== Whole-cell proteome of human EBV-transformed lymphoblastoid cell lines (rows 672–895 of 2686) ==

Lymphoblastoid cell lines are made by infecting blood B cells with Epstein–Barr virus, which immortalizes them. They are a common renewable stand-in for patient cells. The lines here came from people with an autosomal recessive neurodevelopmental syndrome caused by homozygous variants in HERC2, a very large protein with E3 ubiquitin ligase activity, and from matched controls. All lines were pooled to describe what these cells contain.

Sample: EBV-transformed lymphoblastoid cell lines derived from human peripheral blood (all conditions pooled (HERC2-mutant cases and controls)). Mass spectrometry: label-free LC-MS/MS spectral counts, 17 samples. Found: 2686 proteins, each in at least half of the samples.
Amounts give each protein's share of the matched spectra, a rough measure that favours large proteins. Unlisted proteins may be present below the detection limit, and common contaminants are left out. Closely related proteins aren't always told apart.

rank	gene_name	amount (%)	seen_in
672	EIF6	0.042	17/17
673	FEN1	0.042	17/17
674	HTT	0.042	17/17
675	EPS15	0.042	17/17
676	DDX46	0.042	17/17
677	TBCA	0.042	17/17
678	SMC4	0.042	17/17
679	CRYZ	0.042	17/17
680	MANF	0.042	17/17
681	NUP153	0.041	17/17
682	RAB2A	0.041	17/17
683	LARP1	0.041	17/17
684	PLEK	0.041	17/17
685	HNRNPUL1	0.041	17/17
686	EIF3F	0.041	17/17
687	CS	0.041	17/17
688	STAT2	0.041	17/17
689	RPL14	0.041	17/17
690	ADSS2	0.041	17/17
691	PMPCA	0.041	17/17
692	RBM25	0.041	17/17
693	U2SURP	0.041	17/17
694	COPE	0.041	17/17
695	GSPT1	0.041	17/17
696	PML	0.041	17/17
697	HADH	0.04	17/17
698	MZB1	0.04	17/17
699	HINT1	0.04	17/17
700	P4HA1	0.04	17/17
701	ESD	0.04	17/17
702	SRPRB	0.04	17/17
703	AP3B1	0.04	17/17
704	PRDX3	0.04	17/17
705	SRSF4	0.04	17/17
706	PSPC1	0.04	17/17
707	CYRIB	0.04	17/17
708	EVL	0.04	17/17
709	RPS19	0.04	17/17
710	RPS25	0.04	17/17
711	TUBB6	0.04	17/17
712	PRPS2	0.04	17/17
713	HNRNPA0	0.04	17/17
714	PRPF19	0.04	17/17
715	SF1	0.039	17/17
716	SP100	0.039	17/17
717	GBE1	0.039	17/17
718	CD48	0.039	17/17
719	EPS15L1	0.039	17/17
720	NCAPG	0.039	17/17
721	AIP	0.039	17/17
722	IDH3B	0.039	17/17
723	SSBP1	0.039	17/17
724	SMARCA2	0.039	17/17
725	SART1	0.039	17/17
726	RPL24	0.039	17/17
727	PCBP2	0.039	17/17
728	RANBP1	0.038	17/17
729	BTF3L4	0.038	17/17
730	RTRAF	0.038	17/17
731	DNAJA2	0.038	17/17
732	DKC1	0.038	17/17
733	NAP1L4	0.038	17/17
734	NCBP1	0.038	17/17
735	DCTN2	0.038	17/17
736	MSH2	0.038	17/17
737	WDFY4	0.038	17/17
738	GPD2	0.038	17/17
739	PSME3	0.038	17/17
740	PSMD7	0.038	17/17
741	RHOG	0.038	17/17
742	NSUN2	0.038	17/17
743	UGDH	0.037	17/17
744	RPL22	0.037	17/17
745	MTCH2	0.037	17/17
746	GFM1	0.037	17/17
747	CYB5B	0.037	17/17
748	HMGB1	0.037	17/17
749	ACOT7	0.037	17/17
750	LASP1	0.037	17/17
751	ZC3HAV1	0.037	17/17
752	XPO5	0.037	17/17
753	PRDX2	0.037	17/17
754	DCPS	0.037	17/17
755	SEPTIN1	0.037	17/17
756	ARHGEF1	0.037	17/17
757	TIMM44	0.037	17/17
758	COX5A	0.037	17/17
759	DDX24	0.037	17/17
760	CAPRIN1	0.037	17/17
761	MS4A1	0.037	17/17
762	SYMPK	0.036	17/17
763	TRA2B	0.036	17/17
764	DNMT1	0.036	17/17
765	AIMP2	0.036	17/17
766	NDUFS3	0.036	17/17
767	PREP	0.036	17/17
768	PHGDH	0.036	17/17
769	PES1	0.036	17/17
770	DDX19A	0.036	17/17
771	ATXN2L	0.036	17/17
772	RPS14	0.036	17/17
773	TXN	0.036	17/17
774	MCCC2	0.036	17/17
775	RPL13A	0.036	17/17
776	ATP6V1B2	0.036	17/17
777	TSFM	0.036	17/17
778	STK26	0.036	17/17
779	SLC25A5	0.036	17/17
780	SNRPD1	0.036	17/17
781	DEK	0.036	17/17
782	RAB11B	0.036	17/17
783	KPNA2	0.036	17/17
784	MIF	0.036	17/17
785	GATM	0.036	17/17
786	ADH5	0.036	17/17
787	CHORDC1	0.036	17/17
788	CPT2	0.036	17/17
789	SMARCC1	0.036	17/17
790	PDS5A	0.036	17/17
791	PPID	0.035	17/17
792	KHDRBS1	0.035	17/17
793	NACA	0.035	17/17
794	HNRNPAB	0.035	17/17
795	EFHD2	0.035	17/17
796	RPS12	0.035	17/17
797	CYB5R3	0.035	17/17
798	PSMD4	0.035	17/17
799	PSMD6	0.035	17/17
800	DNAJC7	0.035	17/17
801	MAP2K2	0.035	17/17
802	SON	0.035	17/17
803	RAB5C	0.035	17/17
804	ANP32B	0.035	17/17
805	PRKCB	0.035	17/17
806	SRI	0.035	17/17
807	JPT1	0.035	17/17
808	ALDH9A1	0.035	17/17
809	KPNA3	0.035	17/17
810	BID	0.035	17/17
811	PMPCB	0.035	17/17
812	TNFAIP8	0.035	17/17
813	HSDL2	0.034	17/17
814	FABP5	0.034	17/17
815	TPT1	0.034	17/17
816	GLRX	0.034	17/17
817	DLST	0.034	17/17
818	SUCLG2	0.034	17/17
819	RPL18	0.034	17/17
820	ZYX	0.034	17/17
821	UBQLN2	0.034	17/17
822	POLD1	0.034	17/17
823	SMARCC2	0.034	17/17
824	DRG1	0.034	17/17
825	CARS1	0.034	17/17
826	MCTS1	0.034	17/17
827	AP3D1	0.034	17/17
828	DNAJB11	0.034	17/17
829	ARHGAP1	0.034	17/17
830	EIF3K	0.033	17/17
831	DLAT	0.033	17/17
832	MX2	0.033	16/17
833	MAT2A	0.033	17/17
834	CNN2	0.033	17/17
835	RNPEP	0.033	17/17
836	RPL23A	0.033	17/17
837	CPNE1	0.033	17/17
838	NOC3L	0.033	17/17
839	RAC2	0.033	17/17
840	PCMT1	0.033	17/17
841	PLAA	0.033	17/17
842	NAGK	0.033	17/17
843	RAB1A	0.033	17/17
844	RPS20	0.033	17/17
845	MT-CO2	0.033	17/17
846	XPO7	0.033	17/17
847	SMCHD1	0.033	17/17
848	ARHGEF2	0.033	17/17
849	NDUFA10	0.033	17/17
850	BOP1	0.032	17/17
851	SUCLA2	0.032	17/17
852	IQGAP2	0.032	17/17
853	PPP6R3	0.032	17/17
854	YWHAH	0.032	17/17
855	ANXA11	0.032	17/17
856	SUN2	0.032	17/17
857	SH3BGRL	0.032	17/17
858	PSMB4	0.032	17/17
859	TNPO3	0.032	17/17
860	SOD1	0.032	17/17
861	FKBP3	0.032	17/17
862	SAR1A	0.032	17/17
863	UCHL5	0.032	17/17
864	CLIC4	0.032	17/17
865	NUDT21	0.032	17/17
866	NUTF2	0.032	17/17
867	TUBB4B	0.032	17/17
868	NAA10	0.032	17/17
869	THUMPD1	0.032	17/17
870	PRPSAP2	0.032	17/17
871	FBL	0.032	17/17
872	RRS1	0.032	17/17
873	AKR1A1	0.032	17/17
874	SGTA	0.032	17/17
875	SF3A3	0.031	17/17
876	EIF3H	0.031	17/17
877	EMC1	0.031	17/17
878	TPD52L2	0.031	17/17
879	FCRLA	0.031	16/17
880	COPS4	0.031	17/17
881	SNRPB	0.031	17/17
882	SNRPD2	0.031	17/17
883	GSTO1	0.031	17/17
884	PRMT1	0.031	17/17
885	ACAD9	0.031	17/17
886	ACSL1	0.031	17/17
887	UBE2K	0.031	17/17
888	CAPG	0.031	17/17
889	RPL34	0.031	17/17
890	RFC2	0.031	17/17
891	SMC2	0.031	17/17
892	ATAD3A	0.031	14/17
893	ATXN10	0.031	17/17
894	CBR1	0.031	17/17
895	NDUFA9	0.031	17/17